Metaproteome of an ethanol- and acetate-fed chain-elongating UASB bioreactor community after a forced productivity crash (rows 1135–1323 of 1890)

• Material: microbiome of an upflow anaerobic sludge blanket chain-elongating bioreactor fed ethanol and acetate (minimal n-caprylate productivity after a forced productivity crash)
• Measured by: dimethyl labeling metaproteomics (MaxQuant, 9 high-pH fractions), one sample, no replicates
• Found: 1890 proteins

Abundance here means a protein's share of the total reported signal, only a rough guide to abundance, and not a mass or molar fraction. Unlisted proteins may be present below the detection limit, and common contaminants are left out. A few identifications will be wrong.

{"rank": 1135, "gene or accession": "PAGFIMGN_01027", "description": "Outer membrane protein - Unknown", "amount (ppm)": 35}
{"rank": 1136, "gene or accession": "ENPLCKIN_00852", "description": "2-methylisocitrate lyase - Unknown", "amount (ppm)": 35}
{"rank": 1137, "gene or accession": "DKENKKIK_00240", "description": "50S ribosomal protein L35 - Clostridiales bacterium", "amount (ppm)": 35}
{"rank": 1138, "gene or accession": "IFBLFBGO_08189", "description": "dTTP/UTP pyrophosphatase - Clostridiales bacterium", "amount (ppm)": 35}
{"rank": 1139, "gene or accession": "FBMCFOHI_02757", "description": "Inosine-5-monophosphate dehydrogenase - Methanobacterium congolense", "amount (ppm)": 35}
{"rank": 1140, "gene or accession": "LFLGAOMM_07750", "description": "Multidrug efflux system ATP-binding protein - Actinobacteria", "amount (ppm)": 35}
{"rank": 1141, "gene or accession": "PDNOGKOG_00656", "description": "Nucleoside diphosphate kinase - Unknown", "amount (ppm)": 35}
{"rank": 1142, "gene or accession": "AFEONCJP_04532", "description": "30S ribosomal protein S2 - Clostridium sp. HV4-5-A1G", "amount (ppm)": 35}
{"rank": 1143, "gene or accession": "PCICCDGE_02666", "description": "Anaerobic ribonucleoside-triphosphate reductase - Clostridiales", "amount (ppm)": 35}
{"rank": 1144, "gene or accession": "ILIDABPK_02695", "description": "Periplasmic", "amount (ppm)": 35}
{"rank": 1145, "gene or accession": "PAGFIMGN_02594", "description": "30S ribosomal protein S5 - Unknown", "amount (ppm)": 35}
{"rank": 1146, "gene or accession": "MDGHOJDH_01017", "description": "hypothetical protein - Bacteria", "amount (ppm)": 34}
{"rank": 1147, "gene or accession": "IFBLFBGO_08223", "description": "hypothetical protein - Lachnospiraceae", "amount (ppm)": 34}
{"rank": 1148, "gene or accession": "PCICCDGE_01516", "description": "Triosephosphate isomerase - Clostridium", "amount (ppm)": 34}
{"rank": 1149, "gene or accession": "JIJBAPEB_01197", "description": "Pyruvate, phosphate dikinase - Unknown", "amount (ppm)": 34}
{"rank": 1150, "gene or accession": "BMANEDBH_01335", "description": "2-iminobutanoate/2-iminopropanoate deaminase - Unknown", "amount (ppm)": 34}
{"rank": 1151, "gene or accession": "PCICCDGE_03578", "description": "Aspartate-semialdehyde dehydrogenase - Clostridium", "amount (ppm)": 34}
{"rank": 1152, "gene or accession": "DKENKKIK_00766", "description": "hypothetical protein - Firmicutes", "amount (ppm)": 34}
{"rank": 1153, "gene or accession": "LFLGAOMM_08713", "description": "Isocitrate dehydrogenase", "amount (ppm)": 34}
{"rank": 1154, "gene or accession": "FBMCFOHI_00859", "description": "hypothetical protein - Methanobacterium congolense", "amount (ppm)": 34}
{"rank": 1155, "gene or accession": "PCICCDGE_01833", "description": "30S ribosomal protein S13 - Clostridium", "amount (ppm)": 34}
{"rank": 1156, "gene or accession": "MIOKOMPF_04627", "description": "Arginine biosynthesis bifunctional protein ArgJ - Clostridium kluyveri", "amount (ppm)": 34}
{"rank": 1157, "gene or accession": "LFLGAOMM_08796", "description": "50S ribosomal protein L2 - Clostridiales bacterium", "amount (ppm)": 34}
{"rank": 1158, "gene or accession": "AFEONCJP_03393", "description": "hypothetical protein - unclassified Clostridium", "amount (ppm)": 34}
{"rank": 1159, "gene or accession": "FBMCFOHI_01429", "description": "Inosine-5-monophosphate dehydrogenase - Methanobacterium congolense", "amount (ppm)": 34}
{"rank": 1160, "gene or accession": "LFLGAOMM_07933", "description": "L-cystine-binding protein FliY - Lachnospiraceae bacterium", "amount (ppm)": 33}
{"rank": 1161, "gene or accession": "IFBLFBGO_08085", "description": "Hydroxyacylglutathione hydrolase - Eubacteriaceae", "amount (ppm)": 33}
{"rank": 1162, "gene or accession": "FBMCFOHI_00956", "description": "hypothetical protein - Methanobacterium congolense", "amount (ppm)": 33}
{"rank": 1163, "gene or accession": "PAGFIMGN_00654", "description": "Citrate synthase - Unknown", "amount (ppm)": 33}
{"rank": 1164, "gene or accession": "MKEHFFKF_02136", "description": "Glycine reductase complex component B subunit gamma - Unknown", "amount (ppm)": 33}
{"rank": 1165, "gene or accession": "AFAEDCOF_04947", "description": "Glycine reductase complex component B subunit gamma - Clostridium carboxidivorans", "amount (ppm)": 33}
{"rank": 1166, "gene or accession": "FBMCFOHI_01715", "description": "Pyruvate synthase subunit PorA - Methanobacterium congolense", "amount (ppm)": 33}
{"rank": 1167, "gene or accession": "IFANIBPA_05641", "description": "Shikimate dehydrogenase (NADP(+)) - Oscillibacter ruminantium", "amount (ppm)": 33}
{"rank": 1168, "gene or accession": "ILIDABPK_02608", "description": "Adenylate kinase - Unknown", "amount (ppm)": 32}
{"rank": 1169, "gene or accession": "AFEONCJP_02714", "description": "D-alanine--D-alanine ligase - Unknown", "amount (ppm)": 32}
{"rank": 1170, "gene or accession": "FIDIJFMP_00834", "description": "3-hydroxybutyryl-CoA dehydrogenase - Unknown", "amount (ppm)": 32}
{"rank": 1171, "gene or accession": "BKBEAHCH_00369", "description": "hypothetical protein - Eukaryota", "amount (ppm)": 32}
{"rank": 1172, "gene or accession": "MIOKOMPF_04223", "description": "Na(+)-translocating ferredoxin:NAD(+) oxidoreductase complex subunit B - Clostridium kluyveri", "amount (ppm)": 32}
{"rank": 1173, "gene or accession": "INMINIKO_00667", "description": "Glycerol kinase - Marasmitruncus massiliensis", "amount (ppm)": 32}
{"rank": 1174, "gene or accession": "FBMCFOHI_00729", "description": "hypothetical protein - Methanobacterium congolense", "amount (ppm)": 32}
{"rank": 1175, "gene or accession": "CGNLGMEB_01240", "description": "V-type sodium ATPase subunit D - Methanobacterium congolense", "amount (ppm)": 32}
{"rank": 1176, "gene or accession": "PCICCDGE_08034", "description": "Ascorbate-specific PTS system EIIB component - Thermoanaerobacterium", "amount (ppm)": 32}
{"rank": 1177, "gene or accession": "IFANIBPA_05692", "description": "Vitamin B12 import ATP-binding protein BtuD - unclassified Clostridiales", "amount (ppm)": 32}
{"rank": 1178, "gene or accession": "PAGFIMGN_02595", "description": "50S ribosomal protein L18 - Unknown", "amount (ppm)": 32}
{"rank": 1179, "gene or accession": "DHFDADEP_01497", "description": "Putative aldehyde dehydrogenase AldA - Clostridiales", "amount (ppm)": 32}
{"rank": 1180, "gene or accession": "MIOKOMPF_01520", "description": "hypothetical protein - Clostridium kluyveri", "amount (ppm)": 32}
{"rank": 1181, "gene or accession": "KAMHCGAJ_02696", "description": "hypothetical protein - Sphaerochaeta pleomorpha", "amount (ppm)": 32}
{"rank": 1182, "gene or accession": "LFLGAOMM_04801", "description": "Aldehyde oxidoreductase - Veillonellaceae", "amount (ppm)": 32}
{"rank": 1183, "gene or accession": "MDEDMIJH_01201", "description": "Flagellin", "amount (ppm)": 31}
{"rank": 1184, "gene or accession": "LFLGAOMM_08522", "description": "V-type sodium ATPase subunit D - Clostridiales bacterium", "amount (ppm)": 31}
{"rank": 1185, "gene or accession": "LFLGAOMM_09025", "description": "Pyruvate kinase - Clostridiales bacterium", "amount (ppm)": 31}
{"rank": 1186, "gene or accession": "BLCCOBKB_03118", "description": "50S ribosomal protein L4 - Clostridium kluyveri", "amount (ppm)": 31}
{"rank": 1187, "gene or accession": "GIECBLKB_00619", "description": "Flagellin FlaB2 - Desulfovibrio sp. AM18-2", "amount (ppm)": 31}
{"rank": 1188, "gene or accession": "AACEFADH_02503", "description": "NADH:quinone reductase - Unknown", "amount (ppm)": 31}
{"rank": 1189, "gene or accession": "AJLMCLJA_02242", "description": "hypothetical protein - Desulfovibrio", "amount (ppm)": 31}
{"rank": 1190, "gene or accession": "PCICCDGE_02675", "description": "Catabolite control protein A - Clostridium", "amount (ppm)": 31}
{"rank": 1191, "gene or accession": "FBMCFOHI_01315", "description": "hypothetical protein - Methanobacterium congolense", "amount (ppm)": 31}
{"rank": 1192, "gene or accession": "CGNLGMEB_01761", "description": "hypothetical protein - Methanobacterium congolense", "amount (ppm)": 31}
{"rank": 1193, "gene or accession": "CGNLGMEB_01896", "description": "hypothetical protein - Methanobacterium congolense", "amount (ppm)": 31}
{"rank": 1194, "gene or accession": "ALMMIIPC_00838", "description": "Flagellin - Sporanaerobacter sp. PP17-6a", "amount (ppm)": 31}
{"rank": 1195, "gene or accession": "FBMCFOHI_01428", "description": "Inosine-5-monophosphate dehydrogenase - Methanobacterium congolense", "amount (ppm)": 31}
{"rank": 1196, "gene or accession": "PAGFIMGN_00319", "description": "hypothetical protein - Unknown", "amount (ppm)": 31}
{"rank": 1197, "gene or accession": "FBMCFOHI_01833", "description": "Nitrogen regulatory protein P-II - Methanobacterium congolense", "amount (ppm)": 31}
{"rank": 1198, "gene or accession": "PCICCDGE_03829", "description": "hypothetical protein - Clostridium", "amount (ppm)": 30}
{"rank": 1199, "gene or accession": "AJLMCLJA_01979", "description": "Nigerythrin - Desulfovibrio", "amount (ppm)": 30}
{"rank": 1200, "gene or accession": "ILIDABPK_02452", "description": "Fructose-bisphosphate aldolase class 1 - Paraeggerthella hongkongensis", "amount (ppm)": 30}
{"rank": 1201, "gene or accession": "KAMHCGAJ_01618", "description": "hypothetical protein - Sphaerochaeta pleomorpha", "amount (ppm)": 30}
{"rank": 1202, "gene or accession": "MIOKOMPF_05036", "description": "Chemoreceptor glutamine deamidase CheD - Clostridium kluyveri NBRC 12016", "amount (ppm)": 30}
{"rank": 1203, "gene or accession": "NCPHFAEJ_00149", "description": "Thiosulfate sulfurtransferase GlpE - Methanobacterium congolense", "amount (ppm)": 30}
{"rank": 1204, "gene or accession": "MIOKOMPF_02444", "description": "hypothetical protein - Clostridium kluyveri", "amount (ppm)": 30}
{"rank": 1205, "gene or accession": "DOMFCAEI_00848", "description": "50S ribosomal protein L4 - Eggerthella", "amount (ppm)": 30}
{"rank": 1206, "gene or accession": "DKENKKIK_00613", "description": "DNA topoisomerase 1 - Clostridiales bacterium NK3B98", "amount (ppm)": 30}
{"rank": 1207, "gene or accession": "DKENKKIK_00082", "description": "DNA gyrase subunit A - Eukaryota", "amount (ppm)": 30}
{"rank": 1208, "gene or accession": "BKBEAHCH_00193", "description": "Glutamine--tRNA ligase - Clostridiales bacterium NK3B98", "amount (ppm)": 30}
{"rank": 1209, "gene or accession": "DHFDADEP_00804", "description": "hypothetical protein - Eubacterium", "amount (ppm)": 30}
{"rank": 1210, "gene or accession": "AFEONCJP_04110", "description": "Trigger factor - unclassified Clostridium", "amount (ppm)": 29}
{"rank": 1211, "gene or accession": "BKBEAHCH_00784", "description": "Chaperone protein DnaJ - Clostridiales bacterium", "amount (ppm)": 29}
{"rank": 1212, "gene or accession": "DKENKKIK_00028", "description": "3-oxoacyl-[acyl-carrier-protein] synthase 2 - Clostridiales bacterium", "amount (ppm)": 29}
{"rank": 1213, "gene or accession": "BBGHBLBN_00086", "description": "NAD(P)H-quinone oxidoreductase subunit I, chloroplastic - Unknown", "amount (ppm)": 29}
{"rank": 1214, "gene or accession": "LFLGAOMM_09040", "description": "CTP synthase - Clostridiales bacterium", "amount (ppm)": 29}
{"rank": 1215, "gene or accession": "PGJIDHHF_01487", "description": "Superoxide dismutase", "amount (ppm)": 29}
{"rank": 1216, "gene or accession": "LFLGAOMM_08816", "description": "hypothetical protein - Clostridiales bacterium", "amount (ppm)": 29}
{"rank": 1217, "gene or accession": "BALNKIIK_02287", "description": "2-aminoadipate transaminase - Unknown", "amount (ppm)": 29}
{"rank": 1218, "gene or accession": "BLCCOBKB_03494", "description": "30S ribosomal protein S6 - Clostridium kluyveri", "amount (ppm)": 29}
{"rank": 1219, "gene or accession": "AFEONCJP_03177", "description": "Methylmalonyl-CoA mutase - Clostridium luticellarii", "amount (ppm)": 29}
{"rank": 1220, "gene or accession": "MIOKOMPF_02067", "description": "Transcription elongation factor GreA - Clostridium kluyveri NBRC 12016", "amount (ppm)": 29}
{"rank": 1221, "gene or accession": "PCICCDGE_05266", "description": "V-type ATP synthase alpha chain - Clostridium", "amount (ppm)": 29}
{"rank": 1222, "gene or accession": "GIECBLKB_01724", "description": "Chaperone protein DnaK - Desulfovibrio legallii", "amount (ppm)": 29}
{"rank": 1223, "gene or accession": "IFANIBPA_05049", "description": "ATP synthase subunit beta - Oscillibacter ruminantium", "amount (ppm)": 29}
{"rank": 1224, "gene or accession": "MIOKOMPF_04153", "description": "Cell cycle protein GpsB - Clostridium kluyveri", "amount (ppm)": 28}
{"rank": 1225, "gene or accession": "LFLGAOMM_08803", "description": "hypothetical protein - Unknown", "amount (ppm)": 28}
{"rank": 1226, "gene or accession": "POFJKABE_00361", "description": "hypothetical protein - unclassified Bacteroidaceae", "amount (ppm)": 28}
{"rank": 1227, "gene or accession": "LFLGAOMM_02006", "description": "Acyl-CoA dehydrogenase, short-chain specific - Clostridiales", "amount (ppm)": 28}
{"rank": 1228, "gene or accession": "LFLGAOMM_09086", "description": "Malonyl CoA-acyl carrier protein transacylase - Clostridiales bacterium", "amount (ppm)": 28}
{"rank": 1229, "gene or accession": "LFLGAOMM_09068", "description": "2,3-bisphosphoglycerate-independent phosphoglycerate mutase - Clostridiales bacterium", "amount (ppm)": 28}
{"rank": 1230, "gene or accession": "CGNLGMEB_00308", "description": "Methenyltetrahydromethanopterin cyclohydrolase - Methanobacterium congolense", "amount (ppm)": 28}
{"rank": 1231, "gene or accession": "LFLGAOMM_08214", "description": "Deoxyguanosinetriphosphate triphosphohydrolase-like protein - Clostridiales bacterium NK3B98", "amount (ppm)": 28}
{"rank": 1232, "gene or accession": "FBMCFOHI_00682", "description": "hypothetical protein - Methanobacterium congolense", "amount (ppm)": 28}
{"rank": 1233, "gene or accession": "ILIDABPK_02533", "description": "putative 3-hydroxybutyryl-CoA dehydrogenase - Unknown", "amount (ppm)": 28}
{"rank": 1234, "gene or accession": "PCICCDGE_01863", "description": "DNA-directed RNA polymerase subunit beta - Clostridium", "amount (ppm)": 28}
{"rank": 1235, "gene or accession": "AFAEDCOF_04373", "description": "Oligoendopeptidase F, plasmid - Clostridium", "amount (ppm)": 28}
{"rank": 1236, "gene or accession": "FBMCFOHI_01763", "description": "hypothetical protein - Methanobacterium congolense", "amount (ppm)": 28}
{"rank": 1237, "gene or accession": "AJLMCLJA_00316", "description": "Ketol-acid reductoisomerase (NAD(+)) - Desulfovibrio", "amount (ppm)": 28}
{"rank": 1238, "gene or accession": "MIOKOMPF_04372", "description": "30S ribosomal protein S2 - Clostridium kluyveri", "amount (ppm)": 28}
{"rank": 1239, "gene or accession": "LFLGAOMM_08826", "description": "Hydroxylamine reductase - Ethanoligenens harbinense", "amount (ppm)": 28}
{"rank": 1240, "gene or accession": "MIOKOMPF_01570", "description": "hypothetical protein - Clostridium kluyveri", "amount (ppm)": 27}
{"rank": 1241, "gene or accession": "CGNLGMEB_01138", "description": "GDP-perosamine synthase - Methanobacterium congolense", "amount (ppm)": 27}
{"rank": 1242, "gene or accession": "MIOKOMPF_03643", "description": "Quinolinate synthase A - Clostridium kluyveri", "amount (ppm)": 27}
{"rank": 1243, "gene or accession": "DOMFCAEI_00847", "description": "50S ribosomal protein L3 - Unknown", "amount (ppm)": 27}
{"rank": 1244, "gene or accession": "LFLGAOMM_08732", "description": "Cysteine--tRNA ligase - Clostridiales bacterium", "amount (ppm)": 27}
{"rank": 1245, "gene or accession": "BLCCOBKB_02228", "description": "Protein QmcA - Clostridium kluyveri", "amount (ppm)": 27}
{"rank": 1246, "gene or accession": "PCICCDGE_00773", "description": "Cell division topological specificity factor - unclassified Clostridium", "amount (ppm)": 27}
{"rank": 1247, "gene or accession": "GIECBLKB_02554", "description": "Nine-heme cytochrome c - Desulfovibrio", "amount (ppm)": 27}
{"rank": 1248, "gene or accession": "PCICCDGE_00420", "description": "Short-chain-enoyl-CoA hydratase - Clostridium", "amount (ppm)": 27}
{"rank": 1249, "gene or accession": "NCMJPEAF_00125", "description": "hypothetical protein - Methanobacterium congolense", "amount (ppm)": 27}
{"rank": 1250, "gene or accession": "LFLGAOMM_08733", "description": "hypothetical protein - Clostridiales bacterium", "amount (ppm)": 27}
{"rank": 1251, "gene or accession": "EOEMFCMO_01105", "description": "Membrane lipoprotein TmpC - Tissierellaceae", "amount (ppm)": 27}
{"rank": 1252, "gene or accession": "BLCCOBKB_01446", "description": "Acetolactate synthase large subunit - Clostridium kluyveri", "amount (ppm)": 27}
{"rank": 1253, "gene or accession": "FBMCFOHI_01940", "description": "hypothetical protein - Methanobacterium congolense", "amount (ppm)": 27}
{"rank": 1254, "gene or accession": "PAGFIMGN_01239", "description": "hypothetical protein - Unknown", "amount (ppm)": 27}
{"rank": 1255, "gene or accession": "PCICCDGE_01692", "description": "Thermostable beta-glucosidase B - Bacteria", "amount (ppm)": 27}
{"rank": 1256, "gene or accession": "FBMCFOHI_02700", "description": "hypothetical protein - Methanobacterium congolense", "amount (ppm)": 27}
{"rank": 1257, "gene or accession": "EMDPHDIG_00027", "description": "NADP-dependent isopropanol dehydrogenase - Methanobacterium congolense", "amount (ppm)": 27}
{"rank": 1258, "gene or accession": "FBMCFOHI_02685", "description": "Hydroxylamine reductase - Methanobacterium congolense", "amount (ppm)": 26}
{"rank": 1259, "gene or accession": "PDNOGKOG_00654", "description": "putative peptidyl-prolyl cis-trans isomerase - Unknown", "amount (ppm)": 26}
{"rank": 1260, "gene or accession": "LFLGAOMM_07947", "description": "Serine/threonine-protein kinase PrkC - Clostridiales bacterium NK3B98", "amount (ppm)": 26}
{"rank": 1261, "gene or accession": "DKENKKIK_00932", "description": "hypothetical protein - Eubacteriaceae", "amount (ppm)": 26}
{"rank": 1262, "gene or accession": "PCICCDGE_02530", "description": "Nucleoid-associated protein - Clostridium", "amount (ppm)": 26}
{"rank": 1263, "gene or accession": "PCICCDGE_01988", "description": "Putative sensory transducer protein YfmS - Clostridium", "amount (ppm)": 26}
{"rank": 1264, "gene or accession": "LFLGAOMM_08792", "description": "50S ribosomal protein L16 - Clostridiales bacterium", "amount (ppm)": 26}
{"rank": 1265, "gene or accession": "FBMCFOHI_00644", "description": "Carbamoyl dehydratase HypE - Methanobacterium congolense", "amount (ppm)": 26}
{"rank": 1266, "gene or accession": "MIOKOMPF_02557", "description": "Catabolite control protein A - Clostridium kluyveri", "amount (ppm)": 26}
{"rank": 1267, "gene or accession": "AFAEDCOF_06673", "description": "Cysteine desulfurase IscS - Unknown", "amount (ppm)": 26}
{"rank": 1268, "gene or accession": "IFANIBPA_01241", "description": "Pyrroline-5-carboxylate reductase - Oscillibacter ruminantium", "amount (ppm)": 26}
{"rank": 1269, "gene or accession": "PDNOGKOG_00287", "description": "Iron-sulfur cluster carrier protein - Unknown", "amount (ppm)": 25}
{"rank": 1270, "gene or accession": "ENPLCKIN_01760", "description": "30S ribosomal protein S1 - Unknown", "amount (ppm)": 25}
{"rank": 1271, "gene or accession": "CGNLGMEB_01786", "description": "Glutamine--tRNA ligase - Methanobacterium congolense", "amount (ppm)": 25}
{"rank": 1272, "gene or accession": "IFBLFBGO_08037", "description": "hypothetical protein - Marasmitruncus massiliensis", "amount (ppm)": 25}
{"rank": 1273, "gene or accession": "ILIDABPK_02659", "description": "Transcription elongation factor GreA - Unknown", "amount (ppm)": 25}
{"rank": 1274, "gene or accession": "FBMCFOHI_02881", "description": "Isopentenyl-diphosphate delta-isomerase - Methanobacterium congolense", "amount (ppm)": 25}
{"rank": 1275, "gene or accession": "LFLGAOMM_07819", "description": "Ribitol-5-phosphate cytidylyltransferase - Selenomonadales", "amount (ppm)": 25}
{"rank": 1276, "gene or accession": "IPPCPOAB_04220", "description": "18 kDa heat shock protein - Ruminococcus", "amount (ppm)": 25}
{"rank": 1277, "gene or accession": "IFANIBPA_03032", "description": "NAD-specific glutamate dehydrogenase - Unknown", "amount (ppm)": 25}
{"rank": 1278, "gene or accession": "KFCLHKAO_00128", "description": "hypothetical protein - Unknown", "amount (ppm)": 24}
{"rank": 1279, "gene or accession": "MIOKOMPF_02050", "description": "Flavo-diiron protein FprA1 - Clostridium kluyveri", "amount (ppm)": 24}
{"rank": 1280, "gene or accession": "MIOKOMPF_03804", "description": "Protein GrpE - Clostridium kluyveri", "amount (ppm)": 24}
{"rank": 1281, "gene or accession": "CGNLGMEB_00450", "description": "3(2),5-bisphosphate nucleotidase CysQ - Methanobacterium congolense", "amount (ppm)": 24}
{"rank": 1282, "gene or accession": "IFANIBPA_01335", "description": "hypothetical protein - Oscillibacter sp. PC13", "amount (ppm)": 24}
{"rank": 1283, "gene or accession": "DKENKKIK_00702", "description": "Fumarate hydratase class I, anaerobic - Clostridiales bacterium NK3B98", "amount (ppm)": 24}
{"rank": 1284, "gene or accession": "FBMCFOHI_01141", "description": "hypothetical protein - Methanobacterium congolense", "amount (ppm)": 24}
{"rank": 1285, "gene or accession": "PCICCDGE_03019", "description": "O-acetylserine sulfhydrylase - Eubacteriaceae", "amount (ppm)": 24}
{"rank": 1286, "gene or accession": "FBMCFOHI_00711", "description": "Carbamoyl-phosphate synthase large chain - Methanobacterium congolense", "amount (ppm)": 24}
{"rank": 1287, "gene or accession": "FBMCFOHI_01672", "description": "hypothetical protein - Methanobacterium congolense", "amount (ppm)": 24}
{"rank": 1288, "gene or accession": "IFBLFBGO_08857", "description": "putative GTP-binding protein EngB - Ruminococcaceae", "amount (ppm)": 24}
{"rank": 1289, "gene or accession": "LFLGAOMM_08772", "description": "30S ribosomal protein S11 - Clostridiales bacterium", "amount (ppm)": 24}
{"rank": 1290, "gene or accession": "KDODCLLP_03710", "description": "Short-chain-enoyl-CoA hydratase - Oscillibacter valericigenes", "amount (ppm)": 23}
{"rank": 1291, "gene or accession": "FBMCFOHI_01118", "description": "hypothetical protein - Methanobacterium congolense", "amount (ppm)": 23}
{"rank": 1292, "gene or accession": "LFLGAOMM_08670", "description": "Diaminopimelate epimerase - Clostridiales bacterium", "amount (ppm)": 23}
{"rank": 1293, "gene or accession": "FBMCFOHI_02713", "description": "hypothetical protein - Methanobacterium congolense", "amount (ppm)": 23}
{"rank": 1294, "gene or accession": "OLPPEDCA_04970", "description": "A-type flagellin - Clostridium sp. W14A", "amount (ppm)": 23}
{"rank": 1295, "gene or accession": "IFANIBPA_00343", "description": "hypothetical protein - Oscillibacter valericigenes Sjm18-20", "amount (ppm)": 23}
{"rank": 1296, "gene or accession": "AFEONCJP_00977", "description": "Enolase - Clostridium tetanomorphum", "amount (ppm)": 23}
{"rank": 1297, "gene or accession": "PAGFIMGN_01365", "description": "Acetolactate synthase isozyme 3 large subunit - Unknown", "amount (ppm)": 23}
{"rank": 1298, "gene or accession": "PCICCDGE_04372", "description": "Adenylosuccinate lyase - Clostridium", "amount (ppm)": 23}
{"rank": 1299, "gene or accession": "PCICCDGE_01944", "description": "Ribose-phosphate pyrophosphokinase - Clostridium", "amount (ppm)": 23}
{"rank": 1300, "gene or accession": "LFLGAOMM_07840", "description": "2-iminobutanoate/2-iminopropanoate deaminase - Clostridiales bacterium NK3B98", "amount (ppm)": 23}
{"rank": 1301, "gene or accession": "KAMHCGAJ_02260", "description": "NADP-reducing hydrogenase subunit HndB - Sphaerochaeta pleomorpha", "amount (ppm)": 23}
{"rank": 1302, "gene or accession": "MIOKOMPF_01507", "description": "hypothetical protein - Clostridium kluyveri", "amount (ppm)": 23}
{"rank": 1303, "gene or accession": "ILIDABPK_02615", "description": "50S ribosomal protein L5 - Alphaproteobacteria", "amount (ppm)": 23}
{"rank": 1304, "gene or accession": "MIOKOMPF_03782", "description": "50S ribosomal protein L21 - Clostridium kluyveri", "amount (ppm)": 23}
{"rank": 1305, "gene or accession": "IFBLFBGO_08438", "description": "Formate hydrogenlyase subunit 4 - Clostridiales bacterium", "amount (ppm)": 23}
{"rank": 1306, "gene or accession": "AFHNJFAA_00364", "description": "Phosphate propanoyltransferase - Unknown", "amount (ppm)": 23}
{"rank": 1307, "gene or accession": "AFAEDCOF_00981", "description": "Ribose import binding protein RbsB - Unknown", "amount (ppm)": 23}
{"rank": 1308, "gene or accession": "DKENKKIK_00189", "description": "hypothetical protein - Clostridiales bacterium", "amount (ppm)": 23}
{"rank": 1309, "gene or accession": "IFANIBPA_00525", "description": "Oligopeptide-binding protein AppA - Clostridium sp. W14A", "amount (ppm)": 22}
{"rank": 1310, "gene or accession": "MIOKOMPF_02903", "description": "3-oxoacyl-[acyl-carrier-protein] reductase FabG - Clostridium kluyveri NBRC 12016", "amount (ppm)": 22}
{"rank": 1311, "gene or accession": "ILIDABPK_00361", "description": "Nigerythrin - Coriobacteriia", "amount (ppm)": 22}
{"rank": 1312, "gene or accession": "LFLGAOMM_08815", "description": "ABC transporter ATP-binding protein YtrB - Clostridiales bacterium", "amount (ppm)": 22}
{"rank": 1313, "gene or accession": "GIECBLKB_00950", "description": "NAD(P)H-dependent FMN reductase - Desulfovibrio sp. AM18-2", "amount (ppm)": 22}
{"rank": 1314, "gene or accession": "CGNLGMEB_00540", "description": "Succinate--CoA ligase", "amount (ppm)": 22}
{"rank": 1315, "gene or accession": "NIAEOJFJ_02520", "description": "Acetate kinase - Oscillibacter valericigenes", "amount (ppm)": 22}
{"rank": 1316, "gene or accession": "ACLMFBKB_00056", "description": "hypothetical protein - Pygmaiobacter massiliensis", "amount (ppm)": 22}
{"rank": 1317, "gene or accession": "LFLGAOMM_08161", "description": "Signal recognition particle protein - Clostridiales bacterium NK3B98", "amount (ppm)": 22}
{"rank": 1318, "gene or accession": "CGNLGMEB_00526", "description": "hypothetical protein - Methanobacterium congolense", "amount (ppm)": 22}
{"rank": 1319, "gene or accession": "FBMCFOHI_01126", "description": "Protein LemA - Methanobacterium congolense", "amount (ppm)": 21}
{"rank": 1320, "gene or accession": "JIBEDEBP_01476", "description": "2-amino-4-ketopentanoate thiolase beta subunit - Tissierellaceae", "amount (ppm)": 21}
{"rank": 1321, "gene or accession": "PKCPOGDP_00460", "description": "30S ribosomal protein S2 - Oscillibacter ruminantium", "amount (ppm)": 21}
{"rank": 1322, "gene or accession": "PCICCDGE_01837", "description": "Methionine aminopeptidase 1, mitochondrial - Eukaryota", "amount (ppm)": 21}
{"rank": 1323, "gene or accession": "MIOKOMPF_02969", "description": "ATP-dependent zinc metalloprotease FtsH - Clostridium kluyveri", "amount (ppm)": 21}